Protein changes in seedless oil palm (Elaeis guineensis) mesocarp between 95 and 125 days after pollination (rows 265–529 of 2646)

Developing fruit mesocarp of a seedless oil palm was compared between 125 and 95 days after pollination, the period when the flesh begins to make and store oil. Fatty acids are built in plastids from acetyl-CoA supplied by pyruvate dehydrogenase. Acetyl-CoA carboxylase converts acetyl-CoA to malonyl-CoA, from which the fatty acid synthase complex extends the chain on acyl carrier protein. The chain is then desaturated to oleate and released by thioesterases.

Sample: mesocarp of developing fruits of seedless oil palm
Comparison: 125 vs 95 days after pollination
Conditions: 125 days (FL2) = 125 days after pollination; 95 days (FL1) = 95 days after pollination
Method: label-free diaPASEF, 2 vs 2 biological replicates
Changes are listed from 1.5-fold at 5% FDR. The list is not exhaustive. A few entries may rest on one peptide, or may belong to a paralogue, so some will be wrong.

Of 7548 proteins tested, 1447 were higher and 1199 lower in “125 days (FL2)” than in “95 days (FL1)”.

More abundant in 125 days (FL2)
ncbi_105041727 XP_010917037.1 ATP-dependent 6-phosphofructokinase 5, chloroplastic [4.5-fold]
ncbi_105050528 XP_010928894.1 aspartyl protease family protein At5g10770 [4.5-fold]
ncbi_105059882 XP_010941678.1 glyceraldehyde-3-phosphate dehydrogenase GAPCP1, chloroplastic [4.4-fold]
ncbi_105046898 XP_010923945.1 thiamine thiazole synthase, chloroplastic [4.4-fold]
ncbi_105038468 XP_010912576.1 dihydrolipoyllysine-residue acetyltransferase component 5 of pyruvate dehydrogenase complex, chloroplastic [4.4-fold]
ncbi_105044960 XP_010921382.1 ubiquitin-conjugating enzyme E2 2 [4.4-fold]
ncbi_105058110 XP_010939210.1 UDP-arabinopyranose mutase 1 [4.4-fold]
ncbi_105035258 XP_010909062.1 tubulin beta-1 chain [4.3-fold]
ncbi_105040279 XP_010915040.1 probable ADP-ribosylation factor GTPase-activating protein AGD14 isoform X1 [4.3-fold]
ncbi_105041256 XP_010916440.1 18.1 kDa class I heat shock protein [4.3-fold]
ncbi_105043685 XP_010919645.1 chaperone protein dnaJ A6 [4.2-fold]
ncbi_105040120 XP_010914805.1 pectin acetylesterase 10 isoform X1 [4.2-fold]
ncbi_105039695 XP_010914249.1 choline-phosphate cytidylyltransferase 2 [4.1-fold]
ncbi_105033205 XP_019702131.1 senescence-specific cysteine protease SAG39 [4.1-fold]
ncbi_105040967 XP_010916035.1 trans-resveratrol di-O-methyltransferase [4.1-fold]
ncbi_105044072 XP_010920170.1 trans-resveratrol di-O-methyltransferase [4-fold]
ncbi_105051780 XP_010930680.1 LOW QUALITY PROTEIN: dihydrolipoyllysine-residue acetyltransferase component 5 of pyruvate dehydrogenase complex, chloroplastic [4-fold]
ncbi_105048589 XP_019708786.1 aldehyde dehydrogenase family 2 member C4 [4-fold]
ncbi_105045863 XP_010922590.1 mRNA turnover protein 4 homolog [4-fold]
ncbi_105035741 XP_010909719.1 ferredoxin C 2, chloroplastic [4-fold]
ncbi_105055995 XP_029123675.1 uncharacterized protein LOC105055995 isoform X1 [3.9-fold]
ncbi_105056957 XP_010937652.1 guanosine nucleotide diphosphate dissociation inhibitor At5g09550 [3.9-fold]
ncbi_105032597 XP_010905381.2 7-deoxyloganetic acid glucosyltransferase [3.9-fold]
ncbi_105059024 XP_019711050.1 acetyl-coenzyme A carboxylase carboxyl transferase subunit alpha, chloroplastic [3.9-fold]
ncbi_105060908 XP_010943077.1 NF-kappa-B-activating protein [3.9-fold]
ncbi_105044172 XP_010920282.1 pre-mRNA-processing factor 39 [3.9-fold]
ncbi_105050202 XP_010928434.1 enoyl-[acyl-carrier-protein] reductase [3.9-fold]
ncbi_105054652 XP_010934528.1 probable acyl-activating enzyme 18, peroxisomal [3.8-fold]
ncbi_105060961 XP_010943162.1 aminopeptidase P1 isoform X1 [3.8-fold]
ncbi_105054431 XP_010934235.1 uncharacterized protein LOC105054431 [3.8-fold]
ncbi_105058319 XP_010939499.1 uncharacterized protein LOC105058319 [3.8-fold]
ncbi_105059341 XP_029124474.1 sorbitol dehydrogenase [3.8-fold]
ncbi_105041290 XP_010916495.1 protein PTST, chloroplastic isoform X1 [3.8-fold]
ncbi_105043318 XP_010919124.2 2-C-methyl-D-erythritol 2,4-cyclodiphosphate synthase, chloroplastic [3.8-fold]
ncbi_105055716 XP_010935958.1 ABC transporter I family member 19 [3.8-fold]
ncbi_105050121 XP_010928311.1 putative chloride channel-like protein CLC-g [3.7-fold]
ncbi_105049122 XP_010926983.1 aspartyl protease AED3-like [3.7-fold]
ncbi_105039685 XP_010914235.1 glyceraldehyde-3-phosphate dehydrogenase GAPCP2, chloroplastic [3.7-fold]
ncbi_105040943 XP_010916006.1 D-amino-acid transaminase, chloroplastic isoform X1 [3.6-fold]
ncbi_105043919 XP_010919949.1 inosine-5'-monophosphate dehydrogenase [3.6-fold]
ncbi_105033452 XP_010906578.1 PTI1-like tyrosine-protein kinase At3g15890 [3.6-fold]
ncbi_105050974 XP_010929510.1 probable 3-beta-hydroxysteroid-Delta(8),Delta(7)-isomerase [3.5-fold]
ncbi_105042928 XP_010918598.1 phosphoglucan phosphatase DSP4, amyloplastic isoform X1 [3.5-fold]
ncbi_105044051 XP_010920132.2 alpha-mannosidase isoform X1 [3.5-fold]
ncbi_12079399 YP_006073113.1 acetyl-CoA carboxylase carboxyltransferase beta subunit [3.5-fold]
ncbi_105055911 XP_010936237.1 tubulin alpha chain [3.5-fold]
ncbi_105040501 XP_010915352.1 ATP-dependent 6-phosphofructokinase 3 [3.5-fold]
ncbi_105045308 XP_029120470.1 ATP-dependent Clp protease ATP-binding subunit ClpA homolog CD4B, chloroplastic isoform X1 [3.4-fold]
ncbi_105046758 XP_010923770.1 actin-depolymerizing factor isoform X1 [3.4-fold]
ncbi_105052801 XP_010932029.2 LOW QUALITY PROTEIN: DEAD-box ATP-dependent RNA helicase 3B, chloroplastic [3.4-fold]
ncbi_105057703 AEQ94100.1 putative plastid ACP synthase, partial [3.4-fold]
ncbi_105040381 XP_010915173.1 17.3 kDa class II heat shock protein [3.4-fold]
ncbi_105057030 XP_019710423.1 ecotropic viral integration site 5 protein homolog isoform X1 [3.4-fold]
ncbi_105033756 XP_010906968.1 uncharacterized protein LOC105033756 isoform X1 [3.4-fold]
ncbi_105057401 XP_010938304.1 acetate/butyrate--CoA ligase AAE7, peroxisomal [3.4-fold]
ncbi_105041427 XP_010916702.1 uncharacterized protein LOC105041427 [3.4-fold]
ncbi_105055684 XP_010935910.1 pyruvate kinase isozyme A, chloroplastic [3.4-fold]
ncbi_105035708 XP_010909673.1 E3 ubiquitin-protein ligase ORTHRUS 2 [3.3-fold]
ncbi_105058326 XP_010939510.1 3-oxoacyl-[acyl-carrier-protein] synthase III, chloroplastic [3.3-fold]
ncbi_105047493 XP_010924733.1 pathogen-related protein isoform X1 [3.3-fold]
ncbi_105058322 XP_010939502.1 ATP-dependent 6-phosphofructokinase 5, chloroplastic [3.3-fold]
ncbi_105044732 XP_010921022.1 uncharacterized protein LOC105044732 [3.3-fold]
ncbi_105056282 XP_010936724.1 serine/threonine-protein kinase BLUS1 isoform X1 [3.3-fold]
ncbi_105057721 XP_010938743.1 lycopene epsilon cyclase, chloroplastic isoform X1 [3.3-fold]
ncbi_105050098 XP_010928309.1 tryptophan aminotransferase-related protein 3 [3.3-fold]
ncbi_105042029 XP_010917436.1 3-oxoacyl-[acyl-carrier-protein] synthase I, chloroplastic [3.3-fold]
ncbi_105043164 XP_010918908.1 persulfide dioxygenase ETHE1 homolog, mitochondrial [3.3-fold]
ncbi_105045886 XP_010922618.1 protein FLC EXPRESSOR [3.3-fold]
ncbi_105061552 XP_010943942.1 LOW QUALITY PROTEIN: 4-coumarate--CoA ligase-like 4 [3.3-fold]
ncbi_105042510 XP_010918065.1 3-isopropylmalate dehydratase large subunit, chloroplastic [3.3-fold]
ncbi_105059761 XP_010941518.1 protein ETHYLENE-INSENSITIVE 2 isoform X1 [3.3-fold]
ncbi_105035043 XP_010908734.1 auxin response factor 17 isoform X1 [3.3-fold]
ncbi_105036952 XP_010910970.1 small heat shock protein, chloroplastic [3.3-fold]
ncbi_105033131 XP_010906112.1 thaumatin-like protein 1 [3.3-fold]
ncbi_105050995 XP_010929537.1 probable protein phosphatase 2C 39 [3.3-fold]
ncbi_105060235 XP_010942149.1 aspartate aminotransferase, chloroplastic isoform X1 [3.2-fold]
ncbi_105061308 XP_010943620.1 glutamate-1-semialdehyde 2,1-aminomutase, chloroplastic [3.2-fold]
ncbi_105033958 XP_010907245.1 ubiquitin-conjugating enzyme E2 variant 1C [3.2-fold]
ncbi_105039221 XP_010913603.1 long chain acyl-CoA synthetase 4 isoform X1 [3.2-fold]
ncbi_105052453 XP_010931570.1 probable glycerol-3-phosphate dehydrogenase [3.2-fold]

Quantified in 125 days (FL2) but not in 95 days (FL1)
ncbi_105058598 XP_010939869.1 3-oxoacyl-[acyl-carrier-protein] synthase II, chloroplastic isoform X1 [2/2 replicates]
ncbi_105040648 XP_010915578.1 sodium/calcium exchanger NCL1 [2/2 replicates]
ncbi_105058115 XP_010939213.1 protein DROOPING LEAF isoform X1 [2/2 replicates]
ncbi_105041673 XP_029119364.1 laccase-15 [2/2 replicates]
ncbi_105060334 XP_010942299.1 chaperone protein ClpD2, chloroplastic [2/2 replicates]
ncbi_105059846 XP_010941612.1 uncharacterized protein At4g15545 isoform X1 [2/2 replicates]
ncbi_105040684 XP_010915634.1 CTP synthase [2/2 replicates]
ncbi_105038484 XP_010912590.1 NAC domain-containing protein 104 [2/2 replicates]
ncbi_105055019 XP_010935010.1 uncharacterized protein LOC105055019 [2/2 replicates]
ncbi_105041224 XP_010916395.1 endonuclease 2 [2/2 replicates]
ncbi_105051457 XP_010930218.1 fructokinase-1 [2/2 replicates]
ncbi_105058395 XP_010939621.1 uncharacterized protein LOC105058395 [2/2 replicates]
ncbi_105037358 XP_029118287.1 cytochrome P450 71A1 isoform X2 [2/2 replicates]
ncbi_105055924 XP_010936257.1 nucleolar protein 6 [2/2 replicates]
ncbi_105035923 XP_010909937.1 probable inositol oxygenase [2/2 replicates]
ncbi_105032109 XP_010904764.1 protein HASTY 1 isoform X1 [2/2 replicates]
ncbi_105034971 XP_010908641.1 crocetin glucosyltransferase 2 [2/2 replicates]
ncbi_105050476 XP_010928814.1 11 kDa late embryogenesis abundant protein [2/2 replicates]
ncbi_105040520 XP_010915379.1 hexokinase-2 [2/2 replicates]
ncbi_105059158 XP_010940681.1 CLIP-associated protein [2/2 replicates]
ncbi_105045244 XP_010921758.1 zinc finger CCCH domain-containing protein 6 [2/2 replicates]
ncbi_105039779 XP_010914347.1 nuclear pore complex protein NUP107 isoform X1 [2/2 replicates]
ncbi_105052889 XP_019709002.1 tetratricopeptide repeat protein SKI3 isoform X1 [2/2 replicates]
ncbi_105048136 XP_010925648.1 polyadenylate-binding protein-interacting protein 11 [2/2 replicates]
ncbi_105035906 XP_029117915.1 probable LRR receptor-like serine/threonine-protein kinase At1g53440 [2/2 replicates]
ncbi_105056647 XP_019709860.1 uncharacterized protein C630.12 [2/2 replicates]
ncbi_105040419 XP_010915228.1 beta-galactosidase isoform X1 [2/2 replicates]
ncbi_105036391 XP_010910463.1 transcription repressor OFP13-like [2/2 replicates]
ncbi_105033453 XP_010906579.1 LOW QUALITY PROTEIN: pre-mRNA-processing-splicing factor 8A [2/2 replicates]
ncbi_105044841 XP_010921173.1 protein NETWORKED 4B [2/2 replicates]
ncbi_105043755 XP_010919743.1 monooxygenase 2 [2/2 replicates]
ncbi_105042924 XP_010918595.1 probable calcium-binding protein CML29 [2/2 replicates]
ncbi_105050888 XP_019707924.1 L-arabinokinase [2/2 replicates]
ncbi_105041155 XP_010916302.1 EEF1A lysine methyltransferase 2 [2/2 replicates]
ncbi_105036092 XP_010910133.1 putative cis-zeatin O-glucosyltransferase [2/2 replicates]
ncbi_105050618 XP_010929006.1 KH domain-containing protein At5g56140 [2/2 replicates]
ncbi_105048817 XP_010926573.1 EG45-like domain containing protein [2/2 replicates]
ncbi_105042917 XP_010918589.1 myosin-11 [2/2 replicates]
ncbi_105056095 XP_010936478.1 ATP-dependent zinc metalloprotease FTSH 12, chloroplastic isoform X1 [2/2 replicates]
ncbi_105056855 XP_010937490.2 outer envelope protein 64, mitochondrial [2/2 replicates]
ncbi_105050344 XP_010928618.1 preprotein translocase subunit SCY1, chloroplastic [2/2 replicates]
ncbi_105056688 XP_010937284.1 3-oxoacyl-[acyl-carrier-protein] synthase II, chloroplastic isoform X1 [2/2 replicates]
ncbi_105055021 XP_019709454.1 mitochondrial carnitine/acylcarnitine carrier-like protein isoform X1 [2/2 replicates]
ncbi_105050552 XP_010928928.1 protein DEFECTIVE IN EXINE FORMATION 1 isoform X1 [2/2 replicates]
ncbi_105045040 XP_029120419.1 protein FAM91A1 [2/2 replicates]
ncbi_105040227 XP_010914954.1 protein FAR1-RELATED SEQUENCE 5 [2/2 replicates]
ncbi_105042831 XP_010918473.1 ABC transporter G family member 11 [2/2 replicates]
ncbi_105059599 XP_010941253.1 probable serine/threonine-protein kinase PBL19 isoform X1 [2/2 replicates]
ncbi_105058007 XP_010939061.1 uncharacterized protein LOC105058007 [2/2 replicates]
ncbi_105056069 XP_010936438.1 MADS-box protein EJ2 [2/2 replicates]
ncbi_105060303 XP_010942266.1 auxin transport protein BIG [2/2 replicates]
ncbi_105044097 XP_029120032.1 dnaJ homolog subfamily C GRV2 [2/2 replicates]
ncbi_105043434 XP_010919278.1 LOW QUALITY PROTEIN: methyltransferase-like protein 17, mitochondrial [2/2 replicates]
ncbi_105043814 XP_010919834.1 regulator of nonsense transcripts 1 homolog [2/2 replicates]
ncbi_105042037 XP_010917443.1 probable polygalacturonase [2/2 replicates]
ncbi_105039547 XP_010914035.1 protein TSS [2/2 replicates]
ncbi_105050553 XP_010928933.1 ethylene-responsive transcription factor 9 [2/2 replicates]
ncbi_105046039 XP_010922825.1 cyclin-dependent kinase B1-1 [2/2 replicates]
ncbi_105041027 XP_010916119.1 probable phosphoinositide phosphatase SAC9 [2/2 replicates]
ncbi_105058470 XP_010939721.1 pentatricopeptide repeat-containing protein At5g09450, mitochondrial [2/2 replicates]
ncbi_105036346 XP_010910425.1 protein ABHD11 [2/2 replicates]
ncbi_105061130 XP_019701558.1 uncharacterized protein LOC105061130 [2/2 replicates]
ncbi_105037802 XP_010911726.1 desiccation-related protein PCC13-62 [2/2 replicates]
ncbi_105044229 XP_019705767.1 beta-glucosidase 18 isoform X1 [2/2 replicates]
ncbi_105047840 XP_010925244.1 TATA-binding protein-associated factor 2N isoform X1 [2/2 replicates]
ncbi_105049265 XP_029121632.1 cycloartenol Synthase isoform X1 [2/2 replicates]
ncbi_105048879 XP_010926657.1 60S ribosomal protein L32-1 [2/2 replicates]
ncbi_105045730 XP_010922401.1 uncharacterized protein LOC105045730 [2/2 replicates]
ncbi_105061083 XP_010943338.1 flavonol 3-O-glucosyltransferase UGT89B1-like [2/2 replicates]
ncbi_105033594 XP_010906759.1 1-acyl-sn-glycerol-3-phosphate acyltransferase PLS1 [2/2 replicates]
ncbi_105061179 XP_029116566.1 choline-phosphate cytidylyltransferase 2 isoform X1 [2/2 replicates]
ncbi_105045183 XP_010921658.1 dormancy-associated protein homolog 3 [2/2 replicates]
ncbi_105046782 XP_010923805.1 probable glutathione S-transferase [2/2 replicates]
ncbi_105056811 XP_010937431.1 uncharacterized protein LOC105056811 isoform X1 [2/2 replicates]
ncbi_105045022 XP_010921483.1 receptor-like serine/threonine-protein kinase ALE2 isoform X1 [2/2 replicates]
ncbi_105038461 XP_010912572.1 aspartic proteinase Asp1-like [2/2 replicates]
ncbi_105040610 XP_010915506.1 low-temperature-induced cysteine proteinase [2/2 replicates]
ncbi_105037448 XP_010911412.1 beta-galactosidase, partial [2/2 replicates]
ncbi_105043574 XP_010919447.1 protein RESPONSE TO LOW SULFUR 3 [2/2 replicates]
ncbi_105049252 XP_010927141.1 protein arginine N-methyltransferase 5 [2/2 replicates]

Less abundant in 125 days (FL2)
ncbi_105046359 XP_010923229.1 transcription initiation factor TFIID subunit 12b isoform X1 [4-fold]
ncbi_105055632 XP_010935831.1 probable xyloglucan endotransglucosylase/hydrolase protein 32 [4-fold]
ncbi_105060078 XP_010941971.1 endo-1,4-beta-xylanase 1 [4-fold]
ncbi_105059833 XP_019711174.1 twinkle homolog protein, chloroplastic/mitochondrial isoform X1 [4-fold]
ncbi_105053632 XP_010933183.1 probable aquaporin TIP1-1 [4-fold]
ncbi_105037434 XP_010911401.1 Bowman-Birk type trypsin inhibitor [3.9-fold]
ncbi_105048281 XP_010925847.1 ras-related protein Rab7 [3.9-fold]
ncbi_105045043 XP_010921505.1 calreticulin [3.9-fold]
ncbi_105056050 XP_010936415.1 uncharacterized protein LOC105056050 [3.9-fold]
ncbi_105055835 XP_010936134.1 pathogenesis-related protein 5 [3.9-fold]
ncbi_105052874 XP_010932153.1 calvin cycle protein CP12-3, chloroplastic [3.9-fold]
ncbi_105049730 XP_010927772.1 light-regulated protein, chloroplastic [3.9-fold]
ncbi_105033312 XP_010906353.3 LOW QUALITY PROTEIN: isoflavone reductase-like protein [3.9-fold]
ncbi_105045978 XP_010922741.1 probable chalcone--flavonone isomerase 3 [3.9-fold]
ncbi_105037110 XP_010911114.2 2-alkenal reductase (NADP(+)-dependent)-like, partial [3.8-fold]
ncbi_105050260 XP_010928515.1 fasciclin-like arabinogalactan protein 7 [3.8-fold]
ncbi_105037734 XP_010911666.1 pectin acetylesterase 8 [3.8-fold]
ncbi_105052292 XP_010931363.1 cysteine-rich receptor-like protein kinase 15 [3.8-fold]
ncbi_105032217 XP_010904898.1 receptor-like protein kinase HSL1 [3.8-fold]
ncbi_105035778 XP_010909776.1 1,4-dihydroxy-2-naphthoyl-CoA thioesterase 1 [3.7-fold]
ncbi_105038160 XP_010912175.1 magnesium transporter MRS2-1 [3.7-fold]
ncbi_105044352 XP_019703706.2 uncharacterized protein LOC105044352 isoform X1 [3.7-fold]
ncbi_105046838 XP_010923874.1 L-ascorbate oxidase homolog [3.7-fold]
ncbi_105037616 XP_010911557.1 BURP domain-containing protein 6 [3.7-fold]
ncbi_105041250 XP_010916433.1 probable leucine-rich repeat receptor-like protein kinase At1g68400 [3.7-fold]
ncbi_105057476 XP_010938395.1 beta-glucosidase 22 [3.7-fold]
ncbi_105053004 XP_010932304.1 serine/threonine protein phosphatase 2A 57 kDa regulatory subunit B' theta isoform [3.7-fold]
ncbi_105048501 XP_010926119.1 glucan endo-1,3-beta-glucosidase 3 [3.7-fold]
ncbi_105032521 XP_010905287.1 secretory carrier-associated membrane protein 2 isoform X1 [3.6-fold]
ncbi_105051082 XP_010929665.1 light-regulated protein, chloroplastic [3.6-fold]
ncbi_105051027 XP_010929590.1 vegetative cell wall protein gp1 [3.6-fold]
ncbi_105039429 XP_029118686.1 cinnamoyl-CoA reductase 1-like [3.6-fold]
ncbi_105039799 XP_010914377.1 NADH dehydrogenase [ubiquinone] 1 alpha subcomplex subunit 8-B [3.6-fold]
ncbi_105051058 XP_010929635.1 GEM-like protein 5 [3.6-fold]
ncbi_105036164 XP_019703119.1 LOW QUALITY PROTEIN: BTB/POZ domain-containing protein At5g60050-like [3.6-fold]
ncbi_105059760 XP_010941489.2 protein MODIFIER OF SNC1 1 [3.6-fold]
ncbi_12079477 YP_006073131.1 photosystem II protein T [3.5-fold]
ncbi_105060519 XP_010942564.1 protein phosphatase 1 regulatory inhibitor subunit PPP1R8 homolog [3.5-fold]
ncbi_105043252 XP_010919028.1 nascent polypeptide-associated complex subunit alpha-like protein 4 [3.5-fold]
ncbi_105056516 XP_010937033.1 protein ACTIVITY OF BC1 COMPLEX KINASE 8, chloroplastic [3.5-fold]
ncbi_105043392 XP_010919221.1 xyloglucan endotransglucosylase/hydrolase protein 31 [3.5-fold]
ncbi_105038878 XP_010913096.3 heat stress transcription factor A-5 [3.5-fold]
ncbi_105046085 XP_010922882.1 zeaxanthin epoxidase, chloroplastic [3.5-fold]
ncbi_105044287 XP_010920409.1 uncharacterized protein LOC105044287 [3.5-fold]
ncbi_105041223 XP_010916393.1 endonuclease 4 [3.5-fold]
ncbi_105051314 XP_019708176.1 protein RETICULATA-RELATED 1, chloroplastic [3.4-fold]
ncbi_105048270 XP_019707552.1 BURP domain-containing protein 6 [3.4-fold]
ncbi_105059862 XP_010941636.1 protein PHLOEM PROTEIN 2-LIKE A1 [3.4-fold]
ncbi_105043933 XP_010919963.1 uncharacterized protein LOC105043933 [3.4-fold]
ncbi_105060812 XP_010942946.1 subtilisin-like protease SBT1.2 [3.4-fold]
ncbi_105061558 XP_010943947.1 dormancy-associated protein 1 [3.4-fold]
ncbi_105039328 XP_010913749.1 allene oxide synthase 2 [3.4-fold]
ncbi_105036399 XP_010910470.1 PLASMODESMATA CALLOSE-BINDING PROTEIN 3 [3.4-fold]
ncbi_105061124 XP_010943386.1 protein METHYLENE BLUE SENSITIVITY 1 [3.4-fold]
ncbi_105033566 XP_010906727.1 14 kDa proline-rich protein DC2.15 [3.3-fold]
ncbi_105058655 XP_010939955.1 uncharacterized protein LOC105058655 [3.3-fold]
ncbi_105036029 XP_010910067.1 60S ribosomal protein L30 [3.3-fold]
ncbi_105038653 XP_010912826.1 flavin mononucleotide hydrolase 1, chloroplatic [3.3-fold]
ncbi_105037632 XP_010911575.3 SWI/SNF complex component SNF12 homolog, partial [3.3-fold]
ncbi_105045033 XP_010921496.1 uncharacterized protein LOC105045033 [3.3-fold]
ncbi_105056005 XP_010936368.1 nodulin-related protein 1 [3.3-fold]
ncbi_105047523 XP_010924770.1 allene oxide cyclase, chloroplastic [3.3-fold]
ncbi_105048177 XP_010925692.1 GDSL esterase/lipase At5g45910 [3.3-fold]
ncbi_105043347 XP_010919160.1 histone H1 [3.3-fold]
ncbi_105035125 XP_010908851.1 phosphatidylinositol 3,4,5-trisphosphate 3-phosphatase and protein-tyrosine-phosphatase PTEN2A [3.2-fold]
ncbi_105043690 XP_019705836.1 expansin-B5 [3.2-fold]
ncbi_105032459 XP_010905215.1 probable linoleate 9S-lipoxygenase 4 [3.2-fold]
ncbi_105057164 XP_010937957.1 PRA1 family protein B3 [3.2-fold]
ncbi_105042195 XP_019705092.1 heat stress transcription factor A-2c [3.2-fold]
ncbi_105055525 XP_010935693.3 uncharacterized protein LOC105055525 [3.2-fold]
ncbi_105060753 XP_010942888.1 splicing factor YJU2 [3.2-fold]
ncbi_105032191 XP_029116786.1 putative oligosaccharyltransferase complex subunit CG9662 [3.2-fold]
ncbi_105048206 XP_010925743.1 50S ribosomal protein L12, chloroplastic [3.2-fold]
ncbi_105047626 XP_010924940.1 60S ribosomal protein L28-2 [3.2-fold]
ncbi_105054266 XP_010934057.1 pectinesterase inhibitor 9 [3.2-fold]
ncbi_105033155 XP_010906139.1 PLASMODESMATA CALLOSE-BINDING PROTEIN 3 [3.2-fold]
ncbi_105050482 XP_019708027.1 protein EMSY-LIKE 3 isoform X3 [3.1-fold]
ncbi_105036041 XP_010910077.1 DEAD-box ATP-dependent RNA helicase 27 [3.1-fold]
ncbi_105034485 XP_010907974.2 LOW QUALITY PROTEIN: CSC1-like protein ERD4 [3.1-fold]
ncbi_105041528 XP_010916787.1 60S ribosomal protein L37-1 [3.1-fold]

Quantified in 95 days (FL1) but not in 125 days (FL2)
ncbi_105041595 XP_029119329.1 14-3-3-like protein 16R [2/2 replicates]
ncbi_109506755 XP_019711095.1 uncharacterized protein LOC109506755 [2/2 replicates]
ncbi_114914212 XP_029120634.1 uncharacterized protein LOC114914212 [2/2 replicates]
ncbi_105043483 XP_010919347.1 methionine gamma-lyase [2/2 replicates]
ncbi_105059751 XP_010941477.1 probable receptor-like protein kinase At5g18500 [2/2 replicates]
ncbi_105048840 XP_010926616.1 uncharacterized protein LOC105048840 [2/2 replicates]
ncbi_105061240 XP_010943529.1 uncharacterized protein LOC105061240 [2/2 replicates]
ncbi_105049067 XP_010926905.1 LRR receptor-like serine/threonine-protein kinase FLS2 [2/2 replicates]
ncbi_105049050 XP_010926887.1 patellin-4 [2/2 replicates]
ncbi_105059510 XP_010941135.1 (S)-2-hydroxy-acid oxidase GLO1 [2/2 replicates]
ncbi_105060110 XP_010942024.1 splicing factor 3B subunit 4 [2/2 replicates]
ncbi_105042432 XP_019704394.1 protein YABBY 2 isoform X1 [2/2 replicates]
ncbi_105050114 XP_010928300.1 pyrophosphate-energized vacuolar membrane proton pump [2/2 replicates]
ncbi_105056142 XP_010936531.1 isoflavone 2'-hydroxylase [2/2 replicates]
ncbi_105058471 XP_010939722.1 glutathione transferase GST 23 [2/2 replicates]
ncbi_105043444 XP_010919291.1 uncharacterized protein C119.09c-like [2/2 replicates]
ncbi_105058949 XP_029116080.1 glutamine synthetase nodule isozyme isoform X1 [2/2 replicates]
ncbi_105056702 XP_010937308.1 protein TIFY 10a [2/2 replicates]
ncbi_105043594 XP_010919477.1 monocopper oxidase-like protein SKU5 [2/2 replicates]
ncbi_105038195 XP_029118344.1 uncharacterized protein LOC105038195 [2/2 replicates]
ncbi_105060380 XP_010942355.1 mediator-associated protein 2 [2/2 replicates]
ncbi_105033349 XP_029117118.1 cytochrome P450 98A2 [2/2 replicates]
ncbi_105055145 XP_010935184.1 uncharacterized protein LOC105055145 [2/2 replicates]
ncbi_105040511 XP_010915367.1 acid phosphatase 1 isoform X1 [2/2 replicates]
ncbi_105058040 XP_010939114.1 transcription initiation factor TFIID subunit 4b isoform X1 [2/2 replicates]